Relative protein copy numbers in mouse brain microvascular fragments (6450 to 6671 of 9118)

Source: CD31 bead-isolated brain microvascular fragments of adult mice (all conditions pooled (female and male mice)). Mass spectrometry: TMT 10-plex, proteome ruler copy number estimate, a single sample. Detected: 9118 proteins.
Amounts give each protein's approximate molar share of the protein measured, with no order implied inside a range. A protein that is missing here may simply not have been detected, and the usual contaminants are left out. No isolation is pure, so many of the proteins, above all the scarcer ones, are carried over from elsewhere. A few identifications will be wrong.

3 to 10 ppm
gene	protein name
1700019D03Rik	Small membrane A-kinase anchor protein
2810459M11Rik	Uncharacterized protein C2orf72 homolog
Aar2	Protein AAR2 homolog
Aasdhppt	L-aminoadipate-semialdehyde dehydrogenase-phosphopantetheinyl transferase
Abca7	ATP-binding cassette sub-family A member 7
Abcb8	Mitochondrial potassium channel ATP-binding subunit
Adcy5	Adenylate cyclase type 5
Afg3l1	Mitochondrial inner membrane m-AAA protease component AFG3L1
Aldh1a7	Aldehyde dehydrogenase, cytosolic 1
Alox15	Polyunsaturated fatty acid lipoxygenase ALOX15
Ank1	ankyrin 1, erythroid
Ank3	ankyrin 3, epithelial
Ankzf1	ankyrin repeat and zinc finger domain containing 1
Antkmt	adenine nucleotide translocase lysine methyltransferase
Ap1g2	AP-1 complex subunit gamma-like 2
Ap4e1	AP-4 complex subunit epsilon-1
Aplp1	Amyloid beta precursor like protein 1
Arhgap23	Rho GTPase activating protein 23
Arhgef40	Rho guanine nucleotide exchange factor 40
Arid4b	AT-rich interactive domain-containing protein 4B
Armcx3	Armadillo repeat-containing X-linked protein 3
Asb3	Ankyrin repeat and SOCS box protein 3
Asb4	Ankyrin repeat and SOCS box protein 4
Ascc3	Activating signal cointegrator 1 complex subunit 3
Atp2b2	ATPase, Ca++ transporting, plasma membrane 2
AU022252	Uncharacterized protein C1orf50 homolog
Aven	Cell death regulator Aven
B3gat3	Galactosylgalactosylxylosylprotein 3-beta-glucuronosyltransferase 3
Bcan	Brevican core protein
Bco2	Carotenoid-cleaving dioxygenase, mitochondrial
Bloc1s3	Biogenesis of lysosome-related organelles complex 1 subunit 3
Bltp2	Bridge-like lipid transfer protein family member 2
Borcs6	BLOC-1-related complex subunit 6
Brd1	Bromodomain-containing protein 1
Btnl9	Butyrophilin-like protein 9
C1galt1	Glycoprotein-N-acetylgalactosamine 3-beta-galactosyltransferase 1
C1galt1c1	C1GALT1-specific chaperone 1
Caap1	Caspase activity and apoptosis inhibitor 1
Cacul1	CDK2-associated and cullin domain-containing protein 1
Camp	Cathelicidin antimicrobial peptide
Camsap2	Calmodulin-regulated spectrin-associated protein 2
Car7	carbonic anhydrase 7
Castor2	Cytosolic arginine sensor for mTORC1 subunit 2
Ccdc69	Coiled-coil domain-containing protein 69
Ccnl1	Cyclin-L1
Cd14	Monocyte differentiation antigen CD14
Cd163	Scavenger receptor cysteine-rich type 1 protein M130
Cdc123	Translation initiation factor eIF2 assembly protein
Cdk5rap2	CDK5 regulatory subunit-associated protein 2
Ceacam2	Cell adhesion molecule CEACAM2
Cep57	Centrosomal protein of 57 kDa
Cep68	Centrosomal protein of 68 kDa
Ces1d	Carboxylesterase 1D
Clk3	Dual specificity protein kinase CLK3
Cnot8	CCR4-NOT transcription complex subunit 8
Cops2	COP9 signalosome complex subunit 2
Coq4	Ubiquinone biosynthesis protein COQ4 homolog, mitochondrial
Csgalnact2	Chondroitin sulfate N-acetylgalactosaminyltransferase 2
Csl	citrate synthase like
Cyp2j6	Cytochrome P450 2J6
Dcaf1	DDB1- and CUL4-associated factor 1
Ddx10	Probable ATP-dependent RNA helicase DDX10
Ddx52	Probable ATP-dependent RNA helicase DDX52
Dhx40	Probable ATP-dependent RNA helicase DHX40
Dhx57	Putative ATP-dependent RNA helicase DHX57
Dip2c	disco interacting protein 2 homolog C
Diras1	GTP-binding protein Di-Ras1
Dlc1	deleted in liver cancer 1
Dnajb5	DnaJ homolog subfamily B member 5
Dst	dystonin
Dstyk	dual serine/threonine and tyrosine protein kinase
Echdc3	Enoyl-CoA hydratase domain-containing protein 3, mitochondrial
Efemp1	EGF-containing fibulin-like extracellular matrix protein 1
Ehmt1	Histone-lysine N-methyltransferase EHMT1
Ehmt2	Histone-lysine N-methyltransferase EHMT2
Eif2d	eukaryotic translation initiation factor 2D
Ell	RNA polymerase II elongation factor ELL
Epb41l2	erythrocyte membrane protein band 4.1 like 2
Epx	Eosinophil peroxidase
Erc2	ERC protein 2
Ext2	Exostosin-2
Fam131b	Protein FAM131B
Farp2	FERM, ARHGEF and pleckstrin domain-containing protein 2
Fbll1	RNA 2'-O-methyltransferase FBLL1
Fbxw11	F-box/WD repeat-containing protein 11
Fez2	fasciculation and elongation protein zeta 2 (zygin II)
Fntb	Protein farnesyltransferase subunit beta
Fstl1	Follistatin-related protein 1
Galnt18	polypeptide N-acetylgalactosaminyltransferase 18
Gemin2	Gem-associated protein 2
Gm21970	predicted gene 21970
Gpam	Glycerol-3-phosphate acyltransferase 1, mitochondrial
Gpatch1	G patch domain containing 1
Gpc6	Glypican-6
Gpsm1	G-protein-signaling modulator 1
Gspt2	Eukaryotic peptide chain release factor GTP-binding subunit ERF3B
Gvin1	GTPase, very large interferon inducible 1
Haus6	HAUS augmin-like complex, subunit 6
Hbp1	high mobility group box transcription factor 1
Hdac4	Histone deacetylase 4
Heg1	heart development protein with EGF-like domains 1
Hmg20b	high mobility group 20B
Icmt	isoprenylcysteine carboxyl methyltransferase
Igsf21	Immunoglobulin superfamily member 21
Il13ra1	Interleukin-13 receptor subunit alpha-1
Ino80b	INO80 complex subunit B
Ints15	Integrator complex subunit 15
Ipo13	Importin-13
Itfg2	integrin alpha FG-GAP repeat containing 2
Itga9	Integrin alpha-9
Itpripl2	Inositol 1,4,5-trisphosphate receptor-interacting protein-like 2
Kansl1	KAT8 regulatory NSL complex subunit 1
Kbtbd4	Kelch repeat and BTB domain-containing protein 4
Kdm2a	lysine (K)-specific demethylase 2A
Ldb1	LIM domain-binding protein 1
Leng1	Leukocyte receptor cluster member 1 homolog
Lmf2	Lipase maturation factor 2
Maco1	Macoilin
Med21	Mediator of RNA polymerase II transcription subunit 21
Mettl17	Ribosome assembly protein METTL17, mitochondrial
Mgat2	Alpha-1,6-mannosyl-glycoprotein 2-beta-N-acetylglucosaminyltransferase
Mgl2	macrophage galactose N-acetyl-galactosamine specific lectin 2
Mideas	mitotic deacetylase associated SANT domain protein
Mllt1	myeloid/lymphoid or mixed-lineage leukemia
Msantd4	Myb/SANT-like DNA-binding domain-containing protein 4
Mtmr7	Phosphatidylinositol-3-phosphate phosphatase MTMR7
N4bp1	NEDD4-binding protein 1
Nadsyn1	Glutamine-dependent NAD(+) synthetase
Ncoa5	Nuclear receptor coactivator 5
Ndufaf6	NADH dehydrogenase (ubiquinone) complex I, assembly factor 6
Nfatc2ip	NFATC2-interacting protein
Nfrkb	Nuclear factor related to kappa-B-binding protein
Nfxl1	nuclear transcription factor, X-box binding-like 1
Nol12	nucleolar protein 12
Nol7	U3 small nucleolar RNA-associated protein NOL7
Nop53	Ribosome biogenesis protein NOP53
Npat	Protein NPAT
Nprl2	GATOR1 complex protein NPRL2
Nptxr	neuronal pentraxin receptor
Pabir1	P2R1A-PPP2R2A-interacting phosphatase regulator 1
Peak1	Inactive tyrosine-protein kinase PEAK1
Pkn3	Serine/threonine-protein kinase N3
Plxnb1	Plexin-B1
Pnpla6	patatin-like phospholipase domain containing 6
Pop1	processing of precursor 1, ribonuclease P/MRP family, (S. cerevisiae)
Pou2f1	POU domain, class 2, transcription factor 1
Ppl	periplakin
Ppm1b	protein phosphatase 1B, magnesium dependent, beta isoform
Ppm1d	Protein phosphatase 1D
Ppp2r1a	protein phosphatase 2, regulatory subunit A, alpha
Prdm15	PR domain zinc finger protein 15
Prdm2	PR domain containing 2, with ZNF domain
Prkd3	Serine/threonine-protein kinase D3
Prkx	cAMP-dependent protein kinase catalytic subunit PRKX
Prr15	Proline-rich protein 15
Psme4	Proteasome activator complex subunit 4
Ptprf	Receptor-type tyrosine-protein phosphatase F
Ptprk	protein tyrosine phosphatase, receptor type, K
Pxmp4	Peroxisomal membrane protein 4
Rab33a	Ras-related protein Rab-33A
Ralgapb	Ral GTPase activating protein, beta subunit (non-catalytic)
Rbl2	RB transcriptional corepressor like 2
Rbm19	RNA binding motif protein 19
Rbm4b	RNA binding motif protein 4B
Rexo1	RNA exonuclease 1 homolog
Rhoq	Rho-related GTP-binding protein RhoQ
Ripk2	Receptor-interacting serine/threonine-protein kinase 2
Rnpepl1	Aminopeptidase RNPEPL1
Rps6kb2	Ribosomal protein S6 kinase beta-2
Rsl24d1	ribosomal L24 domain containing 1
Rxrb	Retinoic acid receptor RXR-beta
Sarm1	NAD(+) hydrolase SARM1
Sdc3	Syndecan-3
Sel1l	Protein sel-1 homolog 1
Sepsecs	O-phosphoseryl-tRNA(Sec) selenium transferase
Sgip1	SH3-containing GRB2-like protein 3-interacting protein 1
Sh3d19	SH3 domain protein D19
Shroom2	Protein Shroom2
Slc22a23	solute carrier family 22, member 23
Slc25a26	Mitochondrial S-adenosylmethionine carrier protein
Slc25a27	Mitochondrial uncoupling protein 4
Smarcc1	SWI/SNF complex subunit SMARCC1
Smcr8	Guanine nucleotide exchange protein SMCR8
Smg8	Nonsense-mediated mRNA decay factor SMG8
Snx16	sorting nexin 16
Snx8	sorting nexin 8
Sppl2a	Signal peptide peptidase-like 2A
Strbp	Spermatid perinuclear RNA-binding protein
Stx11	syntaxin 11
Sugct	Succinyl-CoA:glutarate CoA-transferase
Tbc1d14	TBC1 domain family, member 14
Tbc1d23	TBC1 domain family member 23
Tcea3	transcription elongation factor A (SII), 3
Tgfbr3	transforming growth factor, beta receptor III
Tmem163	Transmembrane protein 163
Tmem62	Transmembrane protein 62
Tmub2	Transmembrane and ubiquitin-like domain-containing protein 2
Tnr	Tenascin-R
Trim11	tripartite motif-containing 11
Trim14	Tripartite motif-containing protein 14
Trmt10a	tRNA methyltransferase 10A
Ttc17	Tetratricopeptide repeat protein 17
Tuba8	Tubulin alpha-8 chain
Ubr3	E3 ubiquitin-protein ligase UBR3
Ubr7	Putative E3 ubiquitin-protein ligase UBR7
Uhrf2	E3 ubiquitin-protein ligase UHRF2
Unc13b	Protein unc-13 homolog B
Utp14a	U3 small nucleolar RNA-associated protein 14 homolog A
Virma	Protein virilizer homolog
Vsig10	V-set and immunoglobulin domain containing 10
Wdr36	WD repeat domain 36
Wdr89	WD repeat-containing protein 89
Xirp1	xin actin-binding repeat containing 1
Zc3h12a	Endoribonuclease ZC3H12A
Zc3h8	Zinc finger CCCH domain-containing protein 8
Zeb1	Zinc finger E-box-binding homeobox 1
Znf143	Zinc finger protein 143
Znf513	Zinc finger protein 513
Znf516	Zinc finger protein 516
Znf592	Zinc finger protein 592
Znf830	Zinc finger protein 830
Zscan26	Zinc finger and SCAN domain-containing protein 26